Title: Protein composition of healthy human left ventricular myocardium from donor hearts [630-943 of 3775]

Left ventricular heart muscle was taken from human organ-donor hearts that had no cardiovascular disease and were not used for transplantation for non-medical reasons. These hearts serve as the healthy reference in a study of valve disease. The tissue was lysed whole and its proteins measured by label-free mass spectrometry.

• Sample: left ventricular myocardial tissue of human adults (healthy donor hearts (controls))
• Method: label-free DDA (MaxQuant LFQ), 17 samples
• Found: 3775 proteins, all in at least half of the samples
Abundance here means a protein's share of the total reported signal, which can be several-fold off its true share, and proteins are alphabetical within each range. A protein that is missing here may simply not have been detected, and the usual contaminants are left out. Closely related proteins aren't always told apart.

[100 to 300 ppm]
ACTA2 (Actin, aortic smooth muscle); ADHFE1 (Hydroxyacid-oxoacid transhydrogenase, mitochondrial); AHCY (Adenosylhomocysteinase); AKR1A1 (Aldo-keto reductase family 1 member A1); ANXA3 (Annexin A3); ANXA7 (Annexin A7); AP2B1 (AP-2 complex subunit beta); ATP1A3 (Sodium/potassium-transporting ATPase subunit alpha-3); AUH (Methylglutaconyl-CoA hydratase, mitochondrial); BCAM (Basal cell adhesion molecule); BSG (Basigin).
CAST (Calpastatin); CCT7 (T-complex protein 1 subunit eta); CNN1 (Calponin-1); COL1A1 (Collagen alpha-1(I) chain); COL4A2 (Collagen alpha-2(IV) chain); CPNE3 (Copine-3); DTNA (Dystrobrevin alpha); ECHDC3 (Enoyl-CoA hydratase domain-containing protein 3, mitochondrial); EIF5A/EIF5AL1 (Eukaryotic translation initiation factor 5A-1); EPHX1 (Epoxide hydrolase 1); FAHD1 (Oxaloacetate tautomerase FAHD1, mitochondrial).
FUNDC2 (FUN14 domain-containing protein 2); GFM1 (Elongation factor G, mitochondrial); GNAS (Guanine nucleotide-binding protein G(s) subunit alpha isoforms short); GPNMB (Transmembrane glycoprotein NMB); GSR (Glutathione reductase, mitochondrial); H2AZ1/H2AZ2 (Histone H2A.Z); HAGH (Hydroxyacylglutathione hydrolase, mitochondrial); HDHD5 (Haloacid dehalogenase-like hydrolase domain-containing 5); HINT2 (Adenosine 5'-monophosphoramidase HINT2); HMGB1/HMGB1P1 (High mobility group protein B1); HSPB8 (Heat shock protein beta-8).
IGLL5/IGLC1 (Immunoglobulin lambda-like polypeptide 5); KIF5B (Kinesin-1 heavy chain); KLHL41 (Kelch-like protein 41); L2HGDH (L-2-hydroxyglutarate dehydrogenase, mitochondrial); LMCD1 (LIM and cysteine-rich domains protein 1); LMNB2 (Lamin-B2); LMOD2 (Leiomodin-2); MFN2 (Mitofusin-2); MICOS13 (MICOS complex subunit MIC13); MYL7 (Myosin regulatory light chain 2, atrial isoform); NAP1L4 (Nucleosome assembly protein 1-like 4).
NCEH1 (Neutral cholesterol ester hydrolase 1); NEXN (Nexilin); NLRX1 (NLR family member X1); PACSIN3 (Protein kinase C and casein kinase substrate in neurons protein 3); PDGFRB (Platelet-derived growth factor receptor beta); PDK1 ([Pyruvate dehydrogenase (acetyl-transferring)] kinase isozyme 1, mitochondrial); PGD (6-phosphogluconate dehydrogenase, decarboxylating); PITRM1 (Presequence protease, mitochondrial); PMPCA (Mitochondrial-processing peptidase subunit alpha); PPIB (Peptidyl-prolyl cis-trans isomerase B); PRKCSH (Glucosidase 2 subunit beta).
PSMA5 (Proteasome subunit alpha type-5); PSMA7 (Proteasome subunit alpha type-7); PSMB1 (Proteasome subunit beta type-1); PSMD1 (26S proteasome non-ATPase regulatory subunit 1); RPL4 (Large ribosomal subunit protein uL4); RPS13 (Small ribosomal subunit protein uS15); RPS2 (Small ribosomal subunit protein uS5); RRAS (Ras-related protein R-Ras); SDR39U1 (Epimerase family protein SDR39U1); SEPTIN2 (Septin-2); SERPINH1 (Serpin H1).
SFXN1 (Sideroflexin-1); SGCB (Beta-sarcoglycan); SLC8A1 (Sodium/calcium exchanger 1); STOM (Stomatin); SVIL (Supervillin); TTR (Transthyretin); TXNRD1 (Thioredoxin reductase 1, cytoplasmic); VPS35 (Vacuolar protein sorting-associated protein 35); XRCC6 (X-ray repair cross-complementing protein 6); YWHAB (14-3-3 protein beta/alpha).

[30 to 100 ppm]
A1BG (Alpha-1B-glycoprotein); ABAT (4-aminobutyrate aminotransferase, mitochondrial); ABHD11 (sn-1-specific diacylglycerol lipase ABHD11); ACAA1 (3-ketoacyl-CoA thiolase, peroxisomal); ACAD8 (Isobutyryl-CoA dehydrogenase, mitochondrial); ACTR2 (Actin-related protein 2); ACTR3 (Actin-related protein 3); AKR7A2 (Aflatoxin B1 aldehyde reductase member 2); ALAD (Delta-aminolevulinic acid dehydratase); ALDH1A1 (Aldehyde dehydrogenase 1A1); ALDH3A2 (Aldehyde dehydrogenase family 3 member A2); ANK2 (Ankyrin 2); AOC3 (Amine oxidase [copper-containing] 3); APEH (Acylamino-acid-releasing enzyme); APMAP (Adipocyte plasma membrane-associated protein); ARHGDIA (Rho GDP-dissociation inhibitor 1); ATAD3A (ATPase family AAA domain-containing protein 3A); ATP2B4 (Plasma membrane calcium-transporting ATPase 4); B4DLN1 (Mitochondrial dicarboxylate carrier); BCAP31 (B-cell receptor-associated protein 31); BCL2L13 (Bcl-2-like protein 13); BZW2 (eIF5-mimic protein 1); C5 (Complement C5); C9 (Complement component C9); CALD1 (Caldesmon); CAND1 (Cullin-associated NEDD8-dissociated protein 1); CAND2 (Cullin-associated NEDD8-dissociated protein 2); CAP1 (Adenylyl cyclase-associated protein 1).
CAPN2 (Calpain-2 catalytic subunit); CAT (Catalase); CBR1 (Carbonyl reductase [NADPH] 1); CES1 (Liver carboxylesterase 1); CES2 (Cocaine esterase); CFB (Complement factor B); CKAP5 (Cytoskeleton-associated protein 5); CLIP1 (CAP-Gly domain-containing linker protein 1); CMBL (Carboxymethylenebutenolidase homolog); CMPK1 (UMP-CMP kinase); CMYA5 (Cardiomyopathy-associated protein 5); COL2A1 (Collagen alpha-1(II) chain); COPA (Coatomer subunit alpha); COPS4 (COP9 signalosome complex subunit 4); COQ3 (Ubiquinone biosynthesis O-methyltransferase, mitochondrial); COQ7 (NADPH-dependent 3-demethoxyubiquinone 3-hydroxylase, mitochondrial); COX7A2L (Cytochrome c oxidase subunit 7A2-like, mitochondrial); COX7C (Cytochrome c oxidase subunit 7C, mitochondrial); CSE1L (Exportin-2); CYB5B (Cytochrome b5 type B); DAP3 (Small ribosomal subunit protein mS29); DARS1 (Aspartate--tRNA ligase, cytoplasmic); DDB1 (DNA damage-binding protein 1); DDOST (Dolichyl-diphosphooligosaccharide--protein glycosyltransferase 48 kDa subunit); DDX39B (Spliceosome RNA helicase DDX39B); DDX3X (ATP-dependent RNA helicase DDX3X); DHX9 (ATP-dependent RNA helicase A); DIABLO (Diablo IAP-binding mitochondrial protein).
DNAJA2 (DnaJ homolog subfamily A member 2); DNAJC11 (DnaJ homolog subfamily C member 11); DNM2 (Dynamin-2); DNPEP (Aspartyl aminopeptidase); EEF1B2 (Elongation factor 1-beta); EIF3A (Eukaryotic translation initiation factor 3 subunit A); EIF4H (Eukaryotic translation initiation factor 4H); ELOC (Elongin-C); EMILIN1 (EMILIN-1); EPRS1 (Bifunctional glutamate/proline--tRNA ligase); F9 (Coagulation factor IX); FARSB (Phenylalanine--tRNA ligase beta subunit); FECH (Ferrochelatase, mitochondrial); FKBP1A (Peptidyl-prolyl cis-trans isomerase FKBP1A); FLNB (Filamin-B); FLOT1 (Flotillin-1); FN3K (Fructosamine-3-kinase); FTH1 (Ferritin heavy chain); GCSH (Glycine cleavage system H protein, mitochondrial); GJA1 (Gap junction alpha-1 protein); GLRX (Glutaredoxin-1); GNAI2 (Guanine nucleotide-binding protein G(i) subunit alpha-2); GNB1 (Guanine nucleotide-binding protein G(I)/G(S)/G(T) subunit beta-1); GPT (Alanine aminotransferase 1); GPX1 (Glutathione peroxidase 1); GRPEL1 (GrpE protein homolog 1, mitochondrial); GSTT1 (Glutathione S-transferase theta-1); H1-0 (Histone H1.0).
H3-7 (Histone H3-7); HBD (Hemoglobin subunit delta); HEBP2 (Heme-binding protein 2); HINT1 (Adenosine 5'-monophosphoramidase HINT1); HNRNPA1/HNRNPA1L3 (Heterogeneous nuclear ribonucleoprotein A1); HNRNPC (Heterogeneous nuclear ribonucleoproteins C1/C2); HNRNPD (Heterogeneous nuclear ribonucleoprotein D0); HNRNPH1 (Heterogeneous nuclear ribonucleoprotein H); HNRNPL (Heterogeneous nuclear ribonucleoprotein L); HSP90AB2P (Putative heat shock protein HSP 90-beta 2); HYOU1 (Hypoxia up-regulated protein 1); IBA57 (Iron-sulfur cluster assembly factor IBA57, mitochondrial); IDH1 (Isocitrate dehydrogenase [NADP] cytoplasmic); IMPA1 (Inositol monophosphatase 1); ISOC2 (Isochorismatase domain-containing protein 2); ITGA9 (Integrin alpha-9); ITIH4 (Inter-alpha-trypsin inhibitor heavy chain H4); KARS1 (Lysine--tRNA ligase); KATNB1 (Katanin p80 WD40 repeat-containing subunit B1); LANCL1 (Glutathione S-transferase LANCL1); LDHD (Probable D-lactate dehydrogenase, mitochondrial); LMAN1 (Protein ERGIC-53); LMO7 (LIM domain only protein 7); LPP (Lipoma-preferred partner); LRRC47 (Leucine-rich repeat-containing protein 47); LYPLAL1 (Lysophospholipase-like protein 1); MACROD1 (ADP-ribose glycohydrolase MACROD1); MATR3 (Matrin-3).
MFAP4 (Microfibril-associated glycoprotein 4); MIF (Macrophage migration inhibitory factor); MPI (Mannose-6-phosphate isomerase); MPST (3-mercaptopyruvate sulfurtransferase); MT-ATP8 (ATP synthase F(0) complex subunit 8); MTCH1 (Mitochondrial carrier homolog 1); MYH13 (Myosin-13); MYO18A (Unconventional myosin-XVIIIa); MYPN (Myopalladin); NAPA (Alpha-soluble NSF attachment protein); NCAM1 (Neural cell adhesion molecule 1); NCL (Nucleolin); NDUFAB1 (Acyl carrier protein); NDUFB7 (NADH dehydrogenase [ubiquinone] 1 beta subcomplex subunit 7); NFS1 (Cysteine desulfurase); NHLRC2 (NHL repeat-containing protein 2); NIPSNAP1 (Protein NipSnap homolog 1); NONO (Non-POU domain-containing octamer-binding protein); NUBPL (Iron-sulfur cluster transfer protein NUBPL); OCIAD1 (OCIA domain-containing protein 1); PA2G4 (Proliferation-associated protein 2G4); PABPC1/PABPC3 (Polyadenylate-binding protein 1); PALMD (Palmdelphin); PARP1 (Poly [ADP-ribose] polymerase 1); PARVA (Alpha-parvin); PCBP1 (Poly(rC)-binding protein 1); PDP1 ([Pyruvate dehydrogenase [acetyl-transferring]]-phosphatase 1, mitochondrial); PDXK (Pyridoxal kinase).
PEA15 (Astrocytic phosphoprotein PEA-15); PFKL (ATP-dependent 6-phosphofructokinase, liver type); PLGRKT (Plasminogen receptor (KT)); PLN (Phospholamban); PLS3 (Plastin-3); PMPCB (Mitochondrial-processing peptidase subunit beta); PNPT1 (Polyribonucleotide nucleotidyltransferase 1, mitochondrial); PPA1 (Inorganic pyrophosphatase); PPIF (Peptidyl-prolyl cis-trans isomerase F, mitochondrial); PPP1R7 (Protein phosphatase 1 regulatory subunit 7); PPP2CB (Serine/threonine-protein phosphatase 2A catalytic subunit beta isoform); PPP2R2A (Serine/threonine-protein phosphatase 2A 55 kDa regulatory subunit B alpha isoform); PREP (Prolyl endopeptidase); PRKDC (DNA-dependent protein kinase catalytic subunit); PRXL2A (Peroxiredoxin-like 2A); PSMA1 (Proteasome subunit alpha type-1); PSMA2 (Proteasome subunit alpha type-2); PSMA3 (Proteasome subunit alpha type-3); PSMA6 (Proteasome subunit alpha type-6); PSMB2 (Proteasome subunit beta type-2); PSMB4 (Proteasome subunit beta type-4); PSMC1 (26S proteasome regulatory subunit 4); PSMC2 (26S proteasome regulatory subunit 7); PSMC3 (26S proteasome regulatory subunit 6A); PSMC4 (26S proteasome regulatory subunit 6B); PSMC5 (26S proteasome regulatory subunit 8); PSMC6 (26S proteasome regulatory subunit 10B); PSMD11 (26S proteasome non-ATPase regulatory subunit 11).
PSMD13 (26S proteasome non-ATPase regulatory subunit 13); PSMD3 (26S proteasome non-ATPase regulatory subunit 3); PSME2 (Proteasome activator complex subunit 2); RAB11B (Ras-related protein Rab-11B); RAB21 (Ras-related protein Rab-21); RAB6A (Ras-related protein Rab-6A); RAC1 (Ras-related C3 botulinum toxin substrate 1); RACK1 (Small ribosomal subunit protein RACK1); RAD23B (UV excision repair protein RAD23 homolog B); RARS1 (Arginine--tRNA ligase, cytoplasmic); RDH13 (Retinol dehydrogenase 13); REEP5 (Receptor expression-enhancing protein 5); REXO2 (Oligoribonuclease, mitochondrial); RPL11 (Large ribosomal subunit protein uL5); RPL13 (Large ribosomal subunit protein eL13); RPL35A (Large ribosomal subunit protein eL33); RPL6 (Large ribosomal subunit protein eL6); RPL7 (Large ribosomal subunit protein uL30); RPL7A (Large ribosomal subunit protein eL8); RPL9 (Large ribosomal subunit protein uL6); RPLP1 (Large ribosomal subunit protein P1); RPS14 (Small ribosomal subunit protein uS11); RPS15 (Small ribosomal subunit protein uS19); RPS16 (Small ribosomal subunit protein uS9); RPS18 (Small ribosomal subunit protein uS13); RPS19 (Small ribosomal subunit protein eS19); RPS4X (Small ribosomal subunit protein eS4, X isoform); RPS8 (Small ribosomal subunit protein eS8).
RTN4 (Reticulon-4); RTRAF (RNA transcription, translation and transport factor protein); S100A10 (Protein S100-A10); S100A13 (Protein S100-A13); S100A9 (Protein S100-A9); SERPINB1 (Leukocyte elastase inhibitor); SFPQ (Splicing factor, proline- and glutamine-rich); SGCA (Alpha-sarcoglycan); SIRT3 (NAD-dependent protein deacetylase sirtuin-3, mitochondrial); SLC25A24 (Mitochondrial adenyl nucleotide antiporter SLC25A24); SLC27A6 (Long-chain fatty acid transport protein 6); SND1 (Staphylococcal nuclease domain-containing protein 1); SPG7 (Mitochondrial inner membrane m-AAA protease component paraplegin); SSBP1 (Single-stranded DNA-binding protein, mitochondrial); STAT3 (Signal transducer and activator of transcription 3); STBD1 (Starch-binding domain-containing protein 1); SUOX (Sulfite oxidase, mitochondrial); TACO1 (Translational activator of cytochrome c oxidase 1); TALDO1 (Transaldolase); TFAM (Transcription factor A, mitochondrial); THBS4 (Thrombospondin-4); TIMM13 (Mitochondrial import inner membrane translocase subunit Tim13); TIMM44 (Mitochondrial import inner membrane translocase subunit TIM44); TKT (Transketolase); TMEM143 (Transmembrane protein 143); TNC (Tenascin); TNPO1 (Transportin-1); TOMM70 (Mitochondrial import receptor subunit TOM70).
TPT1 (Translationally-controlled tumor protein); TUBA1B (Tubulin alpha-1B chain); TXNRD2 (Thioredoxin reductase 2, mitochondrial); UBE2L3 (Ubiquitin-conjugating enzyme E2 L3); UFD1 (Ubiquitin recognition factor in ER-associated degradation protein 1); UGGT1 (UDP-glucose:glycoprotein glucosyltransferase 1); UQCRH/UQCRHL (Cytochrome b-c1 complex subunit 6, mitochondrial); USO1 (General vesicular transport factor p115); USP5 (Ubiquitin carboxyl-terminal hydrolase 5); VAPB (Vesicle-associated membrane protein-associated protein B/C); VAT1 (Synaptic vesicle membrane protein VAT-1 homolog); VPS13C (Intermembrane lipid transfer protein VPS13C); VWA8 (von Willebrand factor A domain-containing protein 8); YWHAQ (14-3-3 protein theta).